# Glucuronic acid

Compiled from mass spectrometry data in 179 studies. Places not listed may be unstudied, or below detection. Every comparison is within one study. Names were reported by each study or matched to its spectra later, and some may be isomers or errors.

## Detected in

blood plasma (Homo sapiens); 24 studies
liver (Mus musculus); 15 studies
blood serum (Mus musculus); 13 studies
blood serum (Homo sapiens); 11 studies
blood plasma (Mus musculus); 8 studies
cecal contents (Mus musculus); 7 studies
urine (Homo sapiens); 6 studies
heart (Mus musculus); 5 studies
feces (Homo sapiens); 4 studies
feces (Mus musculus); 4 studies
lung (Mus musculus); 4 studies
spleen (Mus musculus); 3 studies
cecum (Mus musculus); 3 studies
feces (microbial community with Homo sapiens); 3 studies
L1 larva (Caenorhabditis elegans); 2 studies
prostate cancer cell lines (Homo sapiens); 2 studies
stomach cancer cell lines (Homo sapiens); 2 studies
thyroid cancer cells (Homo sapiens); 2 studies
urinary tract cancer cells (Homo sapiens); 2 studies
urine (Mus musculus); 2 studies
kidney (Mus musculus); 2 studies
colon (Mus musculus); 2 studies
liver (Rattus norvegicus); 2 studies
right ventricle (Rattus norvegicus); 2 studies
eggs (Aedes albopictus); 1 study
seedling shoots (Arabidopsis thaliana); 1 study
inflorescence (Arabidopsis thaliana); 1 study
leaf (Arabidopsis thaliana); 1 study
root (Arabidopsis thaliana); 1 study
edible part (Beta vulgaris); 1 study
skeletal muscle (Bos taurus); 1 study
hypocotyl explant (Brassica napus); 1 study
cultured cells (Breviolum minutum); 1 study
MDCK cells (Canis lupus familiaris); 1 study
feces (Canis lupus familiaris); 1 study
blood plasma (Capra hircus); 1 study
edible part (Capsicum annuum); 1 study
cultured cells (Chlamydomonas reinhardtii); 1 study
mother bulb (Corydalis yanhusuo); 1 study
son bulb (Corydalis yanhusuo); 1 study
cultured cells (Cryptococcus neoformans); 1 study
edible part (Daucus carota); 1 study
whole body (Drosophila melanogaster); 1 study
larva (Drosophila melanogaster); 1 study
head (Drosophila melanogaster); 1 study
whole body (Drosophila pseudoobscura); 1 study
whole body (Drosophila sechellia); 1 study
whole body (Drosophila simulans); 1 study
cultured cells (Escherichia coli); 1 study
edible part (Fragaria x ananassa); 1 study
fruit (Fragaria x ananassa); 1 study
autonomic ganglia cancer cell lines (Homo sapiens); 1 study
biliary tract cancer cell lines (Homo sapiens); 1 study
bone cancer cell lines (Homo sapiens); 1 study
breast cancer cell lines (Homo sapiens); 1 study
central nervous system cancer cell lines (Homo sapiens); 1 study
endometrium cancer cell lines (Homo sapiens); 1 study
haematopoietic and lymphoid cancer cell lines (Homo sapiens); 1 study
kidney cancer cell lines (Homo sapiens); 1 study
large intestine cancer cell lines (Homo sapiens); 1 study
liver cancer cell lines (Homo sapiens); 1 study
lung cancer cell lines (Homo sapiens); 1 study
esophagus cancer cell lines (Homo sapiens); 1 study
ovary cancer cell lines (Homo sapiens); 1 study
pancreas cancer cell lines (Homo sapiens); 1 study
pleura cancer cell lines (Homo sapiens); 1 study
salivary gland cancer cell lines (Homo sapiens); 1 study
skin cancer cell lines (Homo sapiens); 1 study
soft tissue cancer cell lines (Homo sapiens); 1 study
upper aerodigestive tract cancer cell lines (Homo sapiens); 1 study
keratinocytes (Homo sapiens); 1 study
melanoma cells (Homo sapiens); 1 study
sputum (Homo sapiens); 1 study
pluripotent stem cells (Homo sapiens); 1 study
prostate (Homo sapiens); 1 study
neuroblastoma cell lines (Homo sapiens); 1 study
osteosarcoma cell lines (Homo sapiens); 1 study
ovarian cancer cell lines (Homo sapiens); 1 study
pancreatic cancer cell lines (Homo sapiens); 1 study
soft tissue sarcoma cells (Homo sapiens); 1 study
upper aerodigestive cancer cells (Homo sapiens); 1 study
blood serum (Homo sapiens with Plasmodium falciparum); 1 study
saliva (Homo sapiens); 1 study
HK-2 cells (Homo sapiens); 1 study
786-O cells (Homo sapiens); 1 study
786-M1A cells (Homo sapiens); 1 study
786-M2A cells (Homo sapiens); 1 study
thyroid (Homo sapiens); 1 study
fallopian tube epithelial cells (Homo sapiens); 1 study
ovarian cancer cells (Homo sapiens); 1 study
left ventricle (Homo sapiens); 1 study
ICC21 cells (Homo sapiens); 1 study
colorectal cancer cells (Homo sapiens); 1 study
xenograft tumor (Homo sapiens with Mus musculus); 1 study
cerebrospinal fluid (Homo sapiens); 1 study
skin-derived cells (Homo sapiens); 1 study
pulmonary artery smooth muscle cells (Homo sapiens); 1 study
lymphoblastoid cells (Homo sapiens); 1 study
HEK293 cells (Homo sapiens); 1 study
iPSC-derived cardiomyocytes (Homo sapiens); 1 study
vitreous humor (Homo sapiens); 1 study
IMR-90 cells (Homo sapiens); 1 study
clear cell renal cell carcinoma (Homo sapiens); 1 study
kidney (Homo sapiens); 1 study
lymphoblastoid cell lines (Homo sapiens); 1 study
shoot (Hordeum vulgare); 1 study
embryo (Hordeum vulgare); 1 study
edible part (Lactuca sativa); 1 study
liver (Macaca fascicularis); 1 study
blood serum (Macaca fascicularis); 1 study
hepatic portal vein serum (Macaca fascicularis); 1 study
fruit (Malus domestica); 1 study
pupa (Megachile rotundata); 1 study
gut (Mus musculus); 1 study
bone marrow (Mus musculus); 1 study
NIH-3T3 cells (Mus musculus); 1 study
cecal contents (Mus musculus with Clostridioides difficile); 1 study
cecal contents (Mus musculus with Bacteroides thetaiotaomicron); 1 study
cecal contents (Mus musculus with Clostridium sporogenes); 1 study
cecal contents (Mus musculus with Anaerostipes sp.); 1 study
cecal contents (Mus musculus with Citrobacter portucalensis); 1 study
feces (Mus musculus with Bacteroides thetaiotaomicron); 1 study
feces (Mus musculus with Clostridium sporogenes); 1 study
feces (Mus musculus with Anaerostipes sp.); 1 study
feces (Mus musculus with Citrobacter portucalensis); 1 study
urine (Mus musculus with Bacteroides thetaiotaomicron with Collinsella aerofaciens with Eubacterium rectale with Parabacteroides distasonis with Edwardsiella tarda); 1 study
urine (Mus musculus with Bacteroides thetaiotaomicron with Collinsella aerofaciens with Eubacterium rectale with Parabacteroides distasonis with Edwardsiella tarda with Clostridium sporogenes); 1 study
urine (Mus musculus with Bacteroides thetaiotaomicron); 1 study
urine (Mus musculus with Clostridium sporogenes); 1 study
urine (Mus musculus with Anaerostipes sp.); 1 study
urine (Mus musculus with Citrobacter portucalensis); 1 study
blood plasma (Mus musculus with Plasmodium chabaudi); 1 study
hippocampus (Mus musculus); 1 study
hypothalamus (Mus musculus); 1 study
medulla (Mus musculus); 1 study
midbrain (Mus musculus); 1 study
olfactory bulb (Mus musculus); 1 study
pons (Mus musculus); 1 study
thalamus (Mus musculus); 1 study
basal ganglia (Mus musculus); 1 study
CD4+ T cells (Mus musculus); 1 study
cecum (Mus musculus with Escherichia coli); 1 study
Fh1fl/fl cells (Mus musculus); 1 study
Fh1-/- cells (Mus musculus); 1 study
kidney epithelial cells (Mus musculus); 1 study
spleen B cells (Mus musculus); 1 study
hypothalamus neurons (Mus musculus); 1 study
cecal contents (Mus musculus with Eggerthella lenta); 1 study
large intestine contents (Mus musculus); 1 study
large intestine contents (Mus musculus with Eggerthella lenta); 1 study
small intestine contents (Mus musculus); 1 study
small intestine contents (Mus musculus with Eggerthella lenta); 1 study
dorsal root ganglion (Mus musculus); 1 study
cultured kidney cells (Mus musculus); 1 study
colon contents (Mus musculus); 1 study
bone marrow-derived macrophages (Mus musculus); 1 study
small intestine (Mus musculus); 1 study
embryonic liver (Mus musculus); 1 study
frontal cortex (Mus musculus); 1 study
colon mucosa (Mus musculus); 1 study
extraocular muscle (Mus musculus); 1 study
white adipose tissue (Mus musculus); 1 study
bronchoalveolar lavage fluid (Mus musculus); 1 study
cerebral cortex (Mus musculus); 1 study
lung tumor-derived cell lines (Mus musculus); 1 study
3T3-L1 cells (Mus musculus); 1 study
astrocytes (Mus musculus); 1 study
small cell lung cancer cells (Mus musculus); 1 study
edible part (Musa acuminata); 1 study
edible part (Ocimum basilicum); 1 study
rumen fluid (Ovis aries); 1 study
leaf (Populus tremula x Populus tremuloides); 1 study
edible part (Prunus persica); 1 study
edible part (Pyrus communis); 1 study
hippocampus (Rattus norvegicus); 1 study
esophageal epithelium (Rattus norvegicus); 1 study
urine (Rattus norvegicus); 1 study
cerebrospinal fluid (Rattus norvegicus); 1 study
blood plasma (Rattus norvegicus); 1 study
ovary (Solanum lycopersicum); 1 study
seed (Solanum lycopersicum with Solanum pimpinellifolium); 1 study
edible part (Solanum lycopersicum); 1 study
fruit (Solanum lycopersicum); 1 study
edible part (Spinacia oleracea); 1 study
cultured cells (Symbiodinium microadriaticum); 1 study
blood plasma (Tamiasciurus hudsonicus); 1 study
wine (Vitis vinifera); 1 study
tadpole (Xenopus tropicalis); 1 study
tail (Xenopus tropicalis); 1 study
whole tadpole (Xenopus tropicalis); 1 study
leaf (Zea mays); 1 study
edible part (Zea mays); 1 study
small intestine contents (microbial community with Mus musculus); 1 study

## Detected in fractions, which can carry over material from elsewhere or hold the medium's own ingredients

egg, polar extract (Apis mellifera); 1 study
culture medium (Homo sapiens); 1 study
kidney interstitial fluid, interstitial fluid (Mus musculus); 1 study
cultured cells, culture medium (Veillonella parvula); 1 study
reactor water, culture medium (microbial community); 1 study

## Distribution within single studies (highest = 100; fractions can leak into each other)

Mus musculus: olfactory bulb 100, midbrain 44, cerebral cortex 40, basal ganglia 35, down to medulla 26
Mus musculus: kidney 100, liver 51, lung 12, heart 1
Mus musculus: kidney interstitial fluid interstitial fluid 100, liver interstitial fluid interstitial fluid 3, lung interstitial fluid interstitial fluid 1, heart interstitial fluid interstitial fluid 1
Homo sapiens: 786-O cells 100, HK-2 cells 69, 786-M1A cells 63, 786-M2A cells 49

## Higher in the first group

human 786-O clear cell renal carcinoma cells cultured in Plasmax with 2.5% FBS vs human HK2 renal proximal tubule epithelial cells cultured in Plasmax with 2.5% FBS | 786-O ccRCC cells vs HK2 renal epithelial cells | 2x (n=12)
blood plasma of non-obese diabetic (NOD) mice | type 1 diabetes (hyperglycemic) vs non-diabetic | 2.2x (n=30)
human EDTA blood plasma | necrotizing soft-tissue infection vs non-infected controls | 2.5x (n=24)
blood plasma of lactating Holstein cows given a triglyceride infusion and fasted for 16 h | LPS vs saline, 8 h after administration | 1.8x (n=5)
serum of male student race-walking athletes | immediately after race walk vs before race walk | 1.7x (n=19)
serum of adult mice after cecal ligation and puncture vs serum of adult mice after sham surgery | cecal ligation and puncture vs sham surgery, both gavaged with 12C-serine | 7.7x (n=4)
cecal contents of adult C57BL/6 mice | streptomycin treatment vs untreated | quantified only in Cecum streptomycin (n=4)
cecal contents of 129S1/SvImJ mice | metronidazole vs placebo, both on high-fat diet | 4.8x (n=4)
cecal contents of 129S1/SvImJ mice | vancomycin vs placebo, both on high-fat diet | 37x (n=4)
cecal contents of 129S6/SvEvTac mice | metronidazole vs placebo, both on high-fat diet | 12x (n=4)
cecal contents of 129S6/SvEvTac mice | vancomycin vs placebo, both on high-fat diet | 13x (n=4); this study has 2 more such comparisons
luminal contents of the cecum of C57BL/6 mice | amoxicillin vs vehicle | 4.3x (n=6)
cecal contents of specific-pathogen-free female BALB/c mice | fiber-rich diet vs fiber-free diet | 13x (n=4)
luminal contents of the colon of C57BL/6 mice | amoxicillin vs vehicle | 3.9x (n=5)
heart tissue of mice | SLU-PP-915 vs vehicle, both after transverse aortic constriction | 6.9x (n=5)
heart tissue of mice | SLU-PP-915 vs vehicle, both after sham surgery | 8.8x (n=4)
Fh1 floxed mouse kidney epithelial cells expressing Cas9 | Fh1 knockout vs Fh1 floxed, both with Cas9 only | 1.8x (n=3)
liver of adult male C57BL/6 mice | daytime feeding vs night feeding | 1.7x (n=18)
ovaries of Micro-Tom tomato plants | pollination vs no pollination at 2 days after anthesis, wild type | 3.4x (n=6)
ovaries of Micro-Tom tomato plants | procera mutant vs wild type, 2 days after anthesis, no pollination | 4.1x (n=6)
whole pupae of the alfalfa leafcutting bee Megachile rotundata | red-eye pupae vs prepupae | 1.8x (n=20)
right ventricular free wall of adult male rats | monocrotaline with vehicle vs control | 1.8x (n=10)
shoots of Arabidopsis thaliana accession Bur-0 | nitrogen deficiency vs nitrogen sufficient, both well watered | 2x (n=7)
shoots of Arabidopsis thaliana accession Cvi-0 | nitrogen deficiency vs nitrogen sufficient, both well watered | 1.9x (n=7)
lower small intestine contents of adult C57BL/6 mice | streptomycin treatment vs untreated | 3.4x (n=4)
spleen of mice | 7 Gy irradiation vs not irradiated, both iron-infused | 1.7x (n=5)
spleen of mice | 8 Gy irradiation vs not irradiated, both iron-infused | 1.6x (n=5)
spleen of mice | 9 Gy irradiation vs not irradiated, both iron-infused | 2.7x (n=5)
spleen of mice | 10 Gy irradiation vs not irradiated, both iron-infused | 2.1x (n=5)
spleen of mice | 11 Gy irradiation vs not irradiated, both iron-infused | 2.1x (n=5)
tail tissue of Xenopus tropicalis tadpoles (stage 41-43) | 24 h after tail amputation vs 0 h after amputation | 1.7x (n=8)

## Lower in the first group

serum of adult male C57BL/6J mice | offspring high-fat diet vs control diet, mothers on control diet | 2.1x (n=7)
serum of patients tested for SARS-CoV-2 | mild COVID-19 vs SARS-CoV-2 negative | 1.9x (n=17)
cecal content of cefoperazone-treated adult C57BL/6 mice | 24 h after C. difficile challenge vs before challenge | 1.6x (n=7)
cecal content of cefoperazone-treated adult C57BL/6 mice | 30 h after C. difficile challenge vs before challenge | 5.5x (n=7)
cecal contents of adult male Swiss Webster mice | five-member bacterial community vs germ-free | 3.2x (n=5)
cecal contents of adult male Swiss Webster mice | six-member bacterial community vs germ-free | 4.4x (n=5)
cecal contents of adult male Swiss Webster mice | conventional microbiota vs germ-free | 4.1x (n=3)
cecal contents of adult male Swiss Webster mice | Bacteroides thetaiotaomicron mono-colonization vs germ-free | 5x (n=4); this study has 2 more such comparisons
cecum content of 12-week-old mice | simplified microbiota colonization vs germ-free | 11x (n=8)
cecum content of 12-week-old mice | SPF microbiota colonization vs germ-free | 10x (n=7)
cecal contents of germ-free BALB/c mice | fiber-rich vs fiber-free diet, both germ-free | 4.6x (n=4)
cecal contents of BALB/c mice colonized with a 14-member synthetic human gut microbiota | fiber-rich vs fiber-free diet, both colonized with 14SM | 1.8x (n=4)
cecal contents of BALB/c mice colonized with a 14-member synthetic human gut microbiota vs cecal contents of germ-free BALB/c mice | 14SM colonization vs germ-free, both on fiber-free diet | 50x (n=4)
cecal contents of BALB/c mice colonized with a 14-member synthetic human gut microbiota vs cecal contents of germ-free BALB/c mice | 14SM colonization vs germ-free, both on fiber-rich diet | 18x (n=4)
mouse Ift88-null kidney cells | Ift88 knockout vs Ift88 rescue | 2.3x (n=6)
L4-L5 dorsal root ganglia of adult mice injected with AAV9-Pirt | PP2Cm conditional knockout vs control | 1.8x (n=6)
feces of germ-free C57BL/6 mice | Clostridia consortium colonization vs germ-free | 5.6x (n=4)
feces of germ-free C57BL/6 mice | Escherichia coli colonization vs germ-free | quantified only in germ-free (n=3)
feces of adult male Swiss Webster mice | conventional microbiota vs germ-free | 4x (n=3)
feces of adult male Swiss Webster mice | Bacteroides thetaiotaomicron mono-colonization vs germ-free | 5.9x (n=4)
feces of adult male Swiss Webster mice | Clostridium sporogenes mono-colonization vs germ-free | 1.8x (n=4)
feces of adult male Swiss Webster mice | Citrobacter portucalensis mono-colonization vs germ-free | 7.4x (n=8)
stool of people with primary Clostridioides difficile infection | week 2 vs week 1 after diagnosis | 2.5x (n=46)
stool of people with primary Clostridioides difficile infection | week 4 vs week 1 after diagnosis | 3.2x (n=36)
feces of infants and young children | age 2 months vs birth | 5x (n=40)
feces of infants and young children | age 6 months vs birth | 7.5x (n=40)
feces of infants and young children | age 24 months vs birth | 26x (n=40)
feces of adult C57BL/6 mice | Altered Schaedler Flora colonization vs germ-free | 24x (n=7)
feces of adult C57BL/6 mice | specific-pathogen-free microbiota vs germ-free | 20x (n=6)
L1 larvae of Caenorhabditis elegans overexpressing RSP-6 | raga-1 RNAi vs empty vector RNAi, in RSP-6 overexpressing animals | 2.6x (n=3)
L1 larvae of Caenorhabditis elegans | starvation (4 h) vs feeding (4 h), both empty vector RNAi | 2x (n=3)
leaves of in vitro cultured hybrid aspen T89 shoots | 2.0% PEG6000 vs no PEG6000 in wild type | 1.7x (n=5)
leaves of in vitro cultured hybrid aspen T89 shoots | 2.0% PEG6000 vs no PEG6000 in AtGolS2 line 14 | 1.5x (n=5)
liver of adult male C57BL/6J mice | CDAHFD for 12 weeks vs standard chow diet | 2.5x (n=6)
liver of male Wistar rats | 3% D-allulose diet vs control diet | 1.6x (n=6)
liver of adult male C57BL/6J mice | 24 h fasted vs fed, both saline-treated | 3.2x (n=4)
liver of adult mice fed a high-fat diet for 16 weeks | Mul1 knockout vs wild type, both on high-fat diet | 2x (n=4)
lung of adult male C57BL/6 mice | ischemic acute kidney injury (24 h) vs sham surgery (24 h) | 1.6x (n=10)
right ventricular free wall of adult male rats | SC144 vs vehicle, both in monocrotaline rats | 1.5x (n=10)
splenic B cells isolated from mice | SCAP knockout vs wild type, anti-CD40 24 h | 2.7x (n=4)
urine of adult male Swiss Webster mice | conventional microbiota vs germ-free | 1.7x (n=3)

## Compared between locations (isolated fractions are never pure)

Homo sapiens | ccRCC tumour vs adjacent normal kidney, both sampled intraoperatively in vivo | 3x lower (n=5)
Mus musculus | kidney vs heart | 58x higher (n=8)
Mus musculus interstitial fluid | kidney vs heart interstitial fluid | 500x higher (n=8)
Mus musculus | liver vs heart | 34x higher (n=8)
Mus musculus interstitial fluid | liver vs heart interstitial fluid | 14x higher (n=8)
Mus musculus | lung vs heart | 9.3x higher (n=7)
Mus musculus interstitial fluid | lung vs heart interstitial fluid | 11x higher (n=8)
brain regions of 92-week-old wild-type C57BL/6N mice | olfactory bulb vs cerebral cortex | 2.3x higher (n=15)